== Danio rerio tbc1d5 (TBC1 domain family, member 5) ==

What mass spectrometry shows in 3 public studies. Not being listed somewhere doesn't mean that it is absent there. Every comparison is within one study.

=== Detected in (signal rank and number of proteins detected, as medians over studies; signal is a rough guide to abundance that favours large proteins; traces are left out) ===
- atrium — no. 2500 of 5300 (1 study)
- ventricle — no. 2600 of 5000 (1 study)
- larval trunk — no. 4000 of 5700 (1 study)

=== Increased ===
- day 28 (late stationary phase) vs day 4 (early exponential phase), in zebrafish PAC2 embryonic cell line cultured cells: 2.9x (n=3)